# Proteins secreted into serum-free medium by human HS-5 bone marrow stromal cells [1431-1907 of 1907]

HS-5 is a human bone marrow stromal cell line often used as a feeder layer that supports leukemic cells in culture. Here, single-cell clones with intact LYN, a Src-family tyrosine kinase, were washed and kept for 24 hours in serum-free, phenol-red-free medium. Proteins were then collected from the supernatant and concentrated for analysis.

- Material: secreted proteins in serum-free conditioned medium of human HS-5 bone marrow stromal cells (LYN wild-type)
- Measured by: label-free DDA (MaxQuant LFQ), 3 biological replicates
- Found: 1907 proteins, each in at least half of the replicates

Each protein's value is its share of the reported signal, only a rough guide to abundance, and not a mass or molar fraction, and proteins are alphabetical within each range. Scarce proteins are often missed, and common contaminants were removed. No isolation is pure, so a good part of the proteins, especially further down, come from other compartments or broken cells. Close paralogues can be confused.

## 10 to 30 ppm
gene,description
ABHD14B,Putative protein-lysine deacylase ABHD14B
ADAM15,Disintegrin and metalloproteinase domain-containing protein 15
ADPRS,ADP-ribosylhydrolase ARH3
AIDA,"Axin interactor, dorsalization-associated protein"
AIFM1,"Apoptosis-inducing factor 1, mitochondrial"
AKAP8L,A-kinase anchor protein 8-like
ALDH18A1,Delta-1-pyrroline-5-carboxylate synthase
ALDH7A1,Alpha-aminoadipic semialdehyde dehydrogenase
ANLN,Anillin
ANP32E,Acidic leucine-rich nuclear phosphoprotein 32 family member E
AP2M1,AP-2 complex subunit mu
APIP,Methylthioribulose-1-phosphate dehydratase
APRT,Adenine phosphoribosyltransferase
ARF4,ADP-ribosylation factor 4
ARFIP1,Arfaptin-1
ARGLU1,Arginine and glutamate-rich protein 1
ARL3,ADP-ribosylation factor-like protein 3
ASL,Argininosuccinate lyase
ATP6V1C1,V-type proton ATPase subunit C 1
ATXN2,Ataxin-2
BCAS2,Pre-mRNA-splicing factor SPF27
C11orf54,Ester hydrolase C11orf54
C11orf68,UPF0696 protein C11orf68
C1RL,Complement C1r subcomponent-like protein
C9orf78,Splicing factor C9orf78
CAD,Multifunctional protein CAD
CANX,Calnexin
CBS,Cystathionine beta-synthase
CBX1,Chromobox protein homolog 1
CCAR2,Cell cycle and apoptosis regulator protein 2
CCDC12,Coiled-coil domain-containing protein 12
CCDC25,Coiled-coil domain-containing protein 25
CCDC50,Coiled-coil domain-containing protein 50
CCDC6,Coiled-coil domain-containing protein 6
CCL20,C-C motif chemokine 20
CD2AP,CD2-associated protein
CD320,CD320 antigen
CD99L2,CD99 antigen-like protein 2
CDH4,Cadherin-4
CDK2,Cyclin-dependent kinase 2
CDK6,Cyclin-dependent kinase 6
CEMIP2,Cell surface hyaluronidase CEMIP2
CHCHD4,Mitochondrial intermembrane space import and assembly protein 40
CHMP5,Charged multivesicular body protein 5
CHURC1,Protein Churchill
CLASP1,CLIP-associating protein 1
CLINT1,Clathrin interactor 1
CLNS1A,Methylosome subunit pICln
CNN2,Calponin-2
CNOT3,CCR4-NOT transcription complex subunit 3
COMP,Cartilage oligomeric matrix protein
COPS7A,COP9 signalosome complex subunit 7a
COPS7B,COP9 signalosome complex subunit 7b
COPS8,COP9 signalosome complex subunit 8
CPSF6,Cleavage and polyadenylation specificity factor subunit 6
CRTAP,Cartilage-associated protein
CSDE1,Cold shock domain-containing protein E1
CTNNB1,Catenin beta-1
CTNNBL1,Beta-catenin-like protein 1
CUL2,Cullin-2
CXCL16,C-X-C motif chemokine 16
CYFIP1/CYFIP2,Cytoplasmic FMR1-interacting protein 1
DCPS,m7GpppX diphosphatase
DCTN4,Dynactin subunit 4
DDX19A/DDX19B,ATP-dependent RNA helicase DDX19A
DDX3X/DDX3Y,ATP-dependent RNA helicase DDX3X
DDX46,Probable ATP-dependent RNA helicase DDX46
DERA,Deoxyribose-phosphate aldolase
DHPS,Deoxyhypusine synthase
DIDO1,Death-inducer obliterator 1
DPP7,Dipeptidyl peptidase 2
DRG1,Developmentally-regulated GTP-binding protein 1
DYNC1LI1,Cytoplasmic dynein 1 light intermediate chain 1
DYNC1LI2,Cytoplasmic dynein 1 light intermediate chain 2
DYNLT1,Dynein light chain Tctex-type 1
EFNB1,Ephrin-B1
EIF1AD,Probable RNA-binding protein EIF1AD
EIF2B1,Translation initiation factor eIF2B subunit alpha
EPHA4,Ephrin type-A receptor 4
EPHA5,Ephrin type-A receptor 5
EPHA7,Ephrin type-A receptor 7
EPS15L1,Epidermal growth factor receptor substrate 15-like 1
ESYT1,Extended synaptotagmin-1
EWSR1,RNA-binding protein EWS
EXOSC2,Exosome complex component RRP4
EXOSC7,Exosome complex component RRP42
EXOSC8,Exosome complex component RRP43
EXOSC9,Exosome complex component RRP45
FAM20C,Extracellular serine/threonine protein kinase FAM20C
FARSA,Phenylalanine--tRNA ligase alpha subunit
FGFR1,Fibroblast growth factor receptor 1
FN3KRP,Ketosamine-3-kinase
FTH1,Ferritin heavy chain
FTO,Alpha-ketoglutarate-dependent dioxygenase FTO
FXR1,RNA-binding protein FXR1
GALNT10,Polypeptide N-acetylgalactosaminyltransferase 10
GALNT16,Polypeptide N-acetylgalactosaminyltransferase 16
GALNT7,N-acetylgalactosaminyltransferase 7
GCLM,Glutamate--cysteine ligase regulatory subunit
GEMIN5,Gem-associated protein 5
GFPT1,Glutamine--fructose-6-phosphate aminotransferase [isomerizing] 1
GFUS,GDP-L-fucose synthase
GGCT,Gamma-glutamylcyclotransferase
GLRX5,"Glutaredoxin-related protein 5, mitochondrial"
GLTP,Glycolipid transfer protein
GMPPB,Mannose-1-phosphate guanylyltransferase catalytic subunit beta
GNB2/GNB4,Guanine nucleotide-binding protein G(I)/G(S)/G(T) subunit beta-2
GORASP2,Golgi reassembly-stacking protein 2
GOT2,"Aspartate aminotransferase, mitochondrial"
GRWD1,Glutamate-rich WD repeat-containing protein 1
GSTT2B/GSTT2,Glutathione S-transferase theta-2B
HERC4,Probable E3 ubiquitin-protein ligase HERC4
HIBCH,"3-hydroxyisobutyryl-CoA hydrolase, mitochondrial"
HIKESHI,Protein Hikeshi
HLA-C,"HLA class I histocompatibility antigen, C alpha chain"
HMBS,Porphobilinogen deaminase
HNRNPDL,Heterogeneous nuclear ribonucleoprotein D-like
HNRNPH1/HNRNPH2,Heterogeneous nuclear ribonucleoprotein H
HNRNPH3,Heterogeneous nuclear ribonucleoprotein H3
HNRNPM,Heterogeneous nuclear ribonucleoprotein M
HS3ST3B1/HS3ST3A1,Heparan sulfate glucosamine 3-O-sulfotransferase 3B1
HS6ST2,Heparan-sulfate 6-O-sulfotransferase 2
HSBP1,Heat shock factor-binding protein 1
IDE,Insulin-degrading enzyme
IDS,Iduronate 2-sulfatase
IFI16,Gamma-interferon-inducible protein 16
IGF1,Insulin-like growth factor 1
IL24,Interleukin-24
ILKAP,Integrin-linked kinase-associated serine/threonine phosphatase 2C
IPO4,Importin-4
ISOC1,Isochorismatase domain-containing protein 1
ITGA3,Integrin alpha-3
ITGA4,Integrin alpha-4
ITGA5,Integrin alpha-5
ITM2B,Integral membrane protein 2B
ITPA,Inosine triphosphate pyrophosphatase
KLC1,Kinesin light chain 1
LAMP1,Lysosome-associated membrane glycoprotein 1
LARS1,"Leucine--tRNA ligase, cytoplasmic"
LAYN,Layilin
LIMS1/LIMS2,LIM and senescent cell antigen-like-containing domain protein 1
LIN7C,Protein lin-7 homolog C
LIPA,Lysosomal acid lipase/cholesteryl ester hydrolase
LMO7,LIM domain only protein 7
LONP1,"Lon protease homolog, mitochondrial"
LOX,Protein-lysine 6-oxidase
LPP,Lipoma-preferred partner
LPXN,Leupaxin
LRP11,Low-density lipoprotein receptor-related protein 11
LRPPRC,"Leucine-rich PPR motif-containing protein, mitochondrial"
LSM12,Protein LSM12
LSM14A,Protein LSM14 homolog A
LSM4,U6 snRNA-associated Sm-like protein LSm4
LUC7L2,Putative RNA-binding protein Luc7-like 2
LUZP1,Leucine zipper protein 1
LXN,Latexin
LYAR,Cell growth-regulating nucleolar protein
LYPLA1,Acyl-protein thioesterase 1
LZIC,Protein LZIC
MACF1,"Microtubule-actin cross-linking factor 1, isoforms 1/2/3/4/5"
MAMDC2,MAM domain-containing protein 2
MAP1S,Microtubule-associated protein 1S
MAP2K2,Dual specificity mitogen-activated protein kinase kinase 2
MARS1,"Methionine--tRNA ligase, cytoplasmic"
MATN3,Matrilin-3
MEGF6,Multiple epidermal growth factor-like domains protein 6
MEMO1,Protein MEMO1
MESD,LRP chaperone MESD
MFAP1,Microfibrillar-associated protein 1
MICB,MHC class I polypeptide-related sequence B
MOXD1,DBH-like monooxygenase protein 1
MRI1,Methylthioribose-1-phosphate isomerase
MRTO4,mRNA turnover protein 4 homolog
MTA2,Metastasis-associated protein MTA2
MTREX,Exosome RNA helicase MTR4
MYOF,Myoferlin
NCKAP1,Nck-associated protein 1
NCOA5,Nuclear receptor coactivator 5
NDRG3,Protein NDRG3
NEGR1,Neuronal growth regulator 1
NEK9,Serine/threonine-protein kinase Nek9
NEO1,Neogenin
NEU1,Sialidase-1
NFU1,"NFU1 iron-sulfur cluster scaffold homolog, mitochondrial"
NIT1,Deaminated glutathione amidase
NR2C2AP,Nuclear receptor 2C2-associated protein
NRBP1,Nuclear receptor-binding protein
NRG1,"Pro-neuregulin-1, membrane-bound isoform"
OCIAD1,OCIA domain-containing protein 1
OGA,Protein O-GlcNAcase
OGFR,Opioid growth factor receptor
OPA1,"Dynamin-like GTPase OPA1, mitochondrial"
OSBPL8,Oxysterol-binding protein-related protein 8
OSGEP,tRNA N6-adenosine threonylcarbamoyltransferase
OSTF1,Osteoclast-stimulating factor 1
OXSR1,Serine/threonine-protein kinase OSR1
PAK1,Serine/threonine-protein kinase PAK 1
PAPSS1,Bifunctional 3'-phosphoadenosine 5'-phosphosulfate synthase 1
PBDC1,Protein PBDC1
PDCD10,Programmed cell death protein 10
PDCD1LG2,Programmed cell death 1 ligand 2
PDLIM7,PDZ and LIM domain protein 7
PFDN4,Prefoldin subunit 4
PFKL,"ATP-dependent 6-phosphofructokinase, liver type"
PHF5A,PHD finger-like domain-containing protein 5A
PIN1,Peptidyl-prolyl cis-trans isomerase NIMA-interacting 1
PITHD1,PITH domain-containing protein 1
PLCB3,"1-phosphatidylinositol 4,5-bisphosphate phosphodiesterase beta-3"
PLRG1,Pleiotropic regulator 1
PML,Protein PML
PMM2,Phosphomannomutase 2
PNPT1,"Polyribonucleotide nucleotidyltransferase 1, mitochondrial"
POGLUT3,Protein O-glucosyltransferase 3
POLR1G,DNA-directed RNA polymerase I subunit RPA34
POLR2D,DNA-directed RNA polymerase II subunit RPB4
PPIC,Peptidyl-prolyl cis-trans isomerase C
PPM1F,Protein phosphatase 1F
PPP2R5D,Serine/threonine-protein phosphatase 2A 56 kDa regulatory subunit delta isoform
PPP4R2,Serine/threonine-protein phosphatase 4 regulatory subunit 2
PPP6R3,Serine/threonine-protein phosphatase 6 regulatory subunit 3
PRIM1,DNA primase small subunit
PRKAR2A,cAMP-dependent protein kinase type II-alpha regulatory subunit
PROS1,Vitamin K-dependent protein S
PRPS2,Ribose-phosphate pyrophosphokinase 2
PSIP1,PC4 and SFRS1-interacting protein
PSMB9,Proteasome subunit beta type-9
PSMD14,26S proteasome non-ATPase regulatory subunit 14
PSMD8,26S proteasome non-ATPase regulatory subunit 8
PSMG1,Proteasome assembly chaperone 1
PTGFRN,Prostaglandin F2 receptor negative regulator
PTPN1,Tyrosine-protein phosphatase non-receptor type 1
PURB,Transcriptional regulator protein Pur-beta
PWP1,Periodic tryptophan protein 1 homolog
PXN,Paxillin
QTRT1,Queuine tRNA-ribosyltransferase catalytic subunit 1
RAB10,Ras-related protein Rab-10
RAB11FIP5,Rab11 family-interacting protein 5
RAB14,Ras-related protein Rab-14
RAB2A,Ras-related protein Rab-2A
RABGGTB,Geranylgeranyl transferase type-2 subunit beta
RAE1,mRNA export factor RAE1
RAP1B/RAP1BL/RAP1A,Ras-related protein Rap-1b
RAP1GDS1,Rap1 GTPase-GDP dissociation stimulator 1
RBBP9,Serine hydrolase RBBP9
RND3,Rho-related GTP-binding protein RhoE
RNF114,E3 ubiquitin-protein ligase RNF114
RO60,RNA-binding protein RO60
ROCK2,Rho-associated protein kinase 2
RPA3,Replication protein A 14 kDa subunit
RPE/RPEL1,Ribulose-phosphate 3-epimerase
RPL13A/RPL13AP3,Large ribosomal subunit protein uL13
RPL18A,Large ribosomal subunit protein eL20
RPL24,Large ribosomal subunit protein eL24
RPL31,Large ribosomal subunit protein eL31
RPL8,Large ribosomal subunit protein uL2
RPL9,Large ribosomal subunit protein uL6
RPS13,Small ribosomal subunit protein uS15
RPS23,Small ribosomal subunit protein uS12
RPS26/RPS26P11,Small ribosomal subunit protein eS26
RPS27/RPS27L,Small ribosomal subunit protein eS27
RPS9,Small ribosomal subunit protein uS4
RRM1,Ribonucleoside-diphosphate reductase large subunit
RSF1,Remodeling and spacing factor 1
S100A8,Protein S100-A8
S100A9,Protein S100-A9
SAAL1,Protein SAAL1
SCAF4,SR-related and CTD-associated factor 4
SCP2,Sterol carrier protein 2
SEC24C,Protein transport protein Sec24C
SEMA4C,Semaphorin-4C
SEPHS1,"Selenide, water dikinase 1"
SERPINI1,Neuroserpin
SETD3,Actin-histidine N-methyltransferase
SF3B6,Splicing factor 3B subunit 6
SH2D4A,SH2 domain-containing protein 4A
SIL1,Nucleotide exchange factor SIL1
SLC38A10,Solute carrier family 38 member 10
SLC39A10,Zinc transporter ZIP10
SLK,STE20-like serine/threonine-protein kinase
SMARCC2,SWI/SNF complex subunit SMARCC2
SMC1A,Structural maintenance of chromosomes protein 1A
SMC3,Structural maintenance of chromosomes protein 3
SMNDC1,Survival of motor neuron-related-splicing factor 30
SMTN,Smoothelin
SMU1,WD40 repeat-containing protein SMU1
SMYD5,Protein-lysine N-trimethyltransferase SMYD5
SNRNP40,U5 small nuclear ribonucleoprotein 40 kDa protein
SNRPA1,U2 small nuclear ribonucleoprotein A'
SNU13,NHP2-like protein 1
SNW1,SNW domain-containing protein 1
SRA1,Steroid receptor RNA activator 1
SRI,Sorcin
SRP72,Signal recognition particle subunit SRP72
SRSF11,Serine/arginine-rich splicing factor 11
SSC5D,Soluble scavenger receptor cysteine-rich domain-containing protein SSC5D
STAT1,Signal transducer and activator of transcription 1-alpha/beta
STRN3,Striatin-3
STX12,Syntaxin-12
STX7,Syntaxin-7
SUCLG1,"Succinate--CoA ligase [ADP/GDP-forming] subunit alpha, mitochondrial"
SZRD1,SUZ RNA-binding domain-containing
TCEAL3/TCEAL5,Transcription elongation factor A protein-like 3
TCERG1,Transcription elongation regulator 1
THOC3,THO complex subunit 3
THRAP3,Thyroid hormone receptor-associated protein 3
TIAL1,Nucleolysin TIAR
TIMM8A,Mitochondrial import inner membrane translocase subunit Tim8 A
TJP1,Tight junction protein 1
TMOD3,Tropomodulin-3
TOP2A,DNA topoisomerase 2-alpha
TP53I3,Quinone oxidoreductase PIG3
TPBG,Trophoblast glycoprotein
TPMT,Thiopurine S-methyltransferase
TRIM25,E3 ubiquitin/ISG15 ligase TRIM25
TRIR,Telomerase RNA component interacting RNase
TRMT1,tRNA (guanine(26)-N(2))-dimethyltransferase
TUBA4A,Tubulin alpha-4A chain
TUBB3,Tubulin beta-3 chain
TXNDC12,Thioredoxin domain-containing protein 12
TXNL4A,Thioredoxin-like protein 4A
UBE2C,Ubiquitin-conjugating enzyme E2 C
UBE2G1,Ubiquitin-conjugating enzyme E2 G1
UBE2R2,Ubiquitin-conjugating enzyme E2 R2
UBE2S,Ubiquitin-conjugating enzyme E2 S
UBE2V2,Ubiquitin-conjugating enzyme E2 variant 2
UBFD1,Ubiquitin domain-containing protein UBFD1
UBR4,E3 ubiquitin-protein ligase UBR4
UBR7,Putative E3 ubiquitin-protein ligase UBR7
UBXN1,UBX domain-containing protein 1
UFD1,Ubiquitin recognition factor in ER-associated degradation protein 1
UHRF1,E3 ubiquitin-protein ligase UHRF1
USP15,Ubiquitin carboxyl-terminal hydrolase 15
UXS1,UDP-glucuronic acid decarboxylase 1
VAC14,Protein VAC14 homolog
VNN1,Pantetheinase
VTA1,Vacuolar protein sorting-associated protein VTA1 homolog
WASHC2A/WASHC2C,WASH complex subunit 2A
WDFY1,WD repeat and FYVE domain-containing protein 1
XPO7,Exportin-7
XRN2,5'-3' exoribonuclease 2
YAP1,Transcriptional coactivator YAP1
YTHDF2,YTH domain-containing family protein 2
ZC3H15,Zinc finger CCCH domain-containing protein 15
ZC3H4,Zinc finger CCCH domain-containing protein 4
ZPR1,Zinc finger protein ZPR1

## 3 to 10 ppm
gene,protein_name
ABHD10,"Palmitoyl-protein thioesterase ABHD10, mitochondrial"
ACSS2,"Acetyl-coenzyme A synthetase, cytoplasmic"
ADRM1,Proteasomal ubiquitin receptor ADRM1
AHCTF1,Protein ELYS
AIMP2,Aminoacyl tRNA synthase complex-interacting multifunctional protein 2
AOC3/AOC2,Amine oxidase [copper-containing] 3
APPL1,DCC-interacting protein 13-alpha
ARFGAP1,ADP-ribosylation factor GTPase-activating protein 1
ARFGAP3,ADP-ribosylation factor GTPase-activating protein 3
ARHGAP17,Rho GTPase-activating protein 17
ATG16L1,Autophagy-related protein 16-1
ATG5,Autophagy protein 5
ATP1A1/ATP1A3,Sodium/potassium-transporting ATPase subunit alpha-1
B3GNT9,"UDP-GlcNAc:betaGal beta-1,3-N-acetylglucosaminyltransferase 9"
BAG2,BAG family molecular chaperone regulator 2
BOD1L1,Biorientation of chromosomes in cell division protein 1-like 1
C1QL1,C1q-related factor
CCNT1,Cyclin-T1
CDC73,Parafibromin
CHCHD2/CHCHD2P9,Coiled-coil-helix-coiled-coil-helix domain-containing protein 2
CHLSN,Protein cholesin
CNOT1,CCR4-NOT transcription complex subunit 1
CPQ,Carboxypeptidase Q
CRELD2,Protein disulfide isomerase CRELD2
CUL1,Cullin-1
CUL5,Cullin-5
DDI2,Protein DDI1 homolog 2
DDRGK1,DDRGK domain-containing protein 1
DDX5,Probable ATP-dependent RNA helicase DDX5
DHX38,Pre-mRNA-splicing factor ATP-dependent RNA helicase PRP16
DNAJA2,DnaJ homolog subfamily A member 2
DNAJC7,DnaJ homolog subfamily C member 7
DSP,Desmoplakin
EIF2AK2,"Interferon-induced, double-stranded RNA-activated protein kinase"
EIF2B2,Translation initiation factor eIF2B subunit beta
EIF4EBP2,Eukaryotic translation initiation factor 4E-binding protein 2
EIF4G2,Eukaryotic translation initiation factor 4 gamma 2
EIF4G3,Eukaryotic translation initiation factor 4 gamma 3
ELAC2,Zinc phosphodiesterase ELAC protein 2
EMG1,Ribosomal RNA small subunit methyltransferase NEP1
EML4,Echinoderm microtubule-associated protein-like 4
ENY2,Transcription and mRNA export factor ENY2
ETFB,Electron transfer flavoprotein subunit beta
FHL1,Four and a half LIM domains protein 1
FHL3,Four and a half LIM domains protein 3
FNTA,Protein farnesyltransferase/geranylgeranyltransferase type-1 subunit alpha
FXN,"Frataxin, mitochondrial"
GALK1,Galactokinase
GET3,ATPase GET3
GRSF1,G-rich sequence factor 1
HDAC1,Histone deacetylase 1
HDGFL3,Hepatoma-derived growth factor-related protein 3
HEXIM1,Protein HEXIM1
INPP1,Inositol polyphosphate 1-phosphatase
KIAA0319L,Dyslexia-associated protein KIAA0319-like protein
KIAA1143,Uncharacterized protein KIAA1143
KIF23,Kinesin-like protein KIF23
KITLG,Kit ligand
KPNA1,Importin subunit alpha-5
LAMTOR5,Ragulator complex protein LAMTOR5
LANCL2,LanC-like protein 2
LARP7,La-related protein 7
LEMD3,Inner nuclear membrane protein Man1
LETM1,Mitochondrial proton/calcium exchanger protein
LIG1,DNA ligase 1
LSM1,U6 snRNA-associated Sm-like protein LSm1
LSM3,U6 snRNA-associated Sm-like protein LSm3
MAP1LC3B/MAP1LC3B2,Microtubule-associated protein 1 light chain 3 beta
MEAK7,MTOR-associated protein MEAK7
MIA3,Transport and Golgi organization protein 1 homolog
NENF,Neudesin
NLN,"Neurolysin, mitochondrial"
NPEPL1,Probable aminopeptidase NPEPL1
NUDT1,Oxidized purine nucleoside triphosphate hydrolase
NUDT9,"ADP-ribose pyrophosphatase, mitochondrial"
NUP43,Nucleoporin Nup43
NUP93,Nuclear pore complex protein Nup93
PAF1,RNA polymerase II-associated factor 1 homolog
PDS5A,Sister chromatid cohesion protein PDS5 homolog A
PGPEP1,Pyroglutamyl-peptidase 1
PHAX,Phosphorylated adapter RNA export protein
PMPCB,Mitochondrial-processing peptidase subunit beta
POLDIP2,Polymerase delta-interacting protein 2
POLR2H,"DNA-directed RNA polymerases I, II, and III subunit RPABC3"
PPM1A,Protein phosphatase 1A
PPP1R10,Serine/threonine-protein phosphatase 1 regulatory subunit 10
PPP4C,Serine/threonine-protein phosphatase 4 catalytic subunit
PREPL,Prolyl endopeptidase-like
PSME3IP1,PSME3-interacting protein
PTRHD1,Putative peptidyl-tRNA hydrolase PTRHD1
PYM1,Partner of Y14 and mago
RAB5B/RAB5A/RAB5C,Ras-related protein Rab-5B
RABL6,Rab-like protein 6
RBM27,RNA-binding protein 27
RBM39,RNA-binding protein 39
REPS1,RalBP1-associated Eps domain-containing protein 1
RGS10,Regulator of G-protein signaling 10
RIDA,2-iminobutanoate/2-iminopropanoate deaminase
ROCK1,Rho-associated protein kinase 1
RPL14,Large ribosomal subunit protein eL14
RPL23,Large ribosomal subunit protein uL14
RPL37A/RPL37AP8,Large ribosomal subunit protein eL43
RPL38,Large ribosomal subunit protein eL38
RRP9,U3 small nucleolar RNA-interacting protein 2
RSL1D1,Ribosomal L1 domain-containing protein 1
RTF2,Replication termination factor 2
SART1,U4/U6.U5 tri-snRNP-associated protein 1
SEC24A,Protein transport protein Sec24A
SHOC2,Leucine-rich repeat protein SHOC-2
SLC4A1AP,Kanadaptin
SMARCA5,SWI/SNF-related matrix-associated actin-dependent regulator of chromatin subfamily A member 5
SRP68,Signal recognition particle subunit SRP68
STAMBP,STAM-binding protein
TATDN1,Deoxyribonuclease TATDN1
TFAM,"Transcription factor A, mitochondrial"
THYN1,Thymocyte nuclear protein 1
TK1,"Thymidine kinase, cytosolic"
TNFRSF10D,Tumor necrosis factor receptor superfamily member 10D
TOLLIP,Toll-interacting protein
TOM1,Target of Myb1 membrane trafficking protein
TPD52,Tumor protein D52
TRA2B,Transformer-2 protein homolog beta
TRMT6,tRNA (adenine(58)-N(1))-methyltransferase non-catalytic subunit TRM6
TRNT1,"CCA tRNA nucleotidyltransferase 1, mitochondrial"
UBTF,Nucleolar transcription factor 1
UFC1,Ubiquitin-fold modifier-conjugating enzyme 1
USP39,Ubiquitin carboxyl-terminal hydrolase 39
VAT1L,Synaptic vesicle membrane protein VAT-1 homolog-like
WDR26,WD repeat-containing protein 26
XPO5,Exportin-5
ZC3H14,Zinc finger CCCH domain-containing protein 14

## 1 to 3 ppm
gene,protein_name
USP8,Ubiquitin carboxyl-terminal hydrolase 8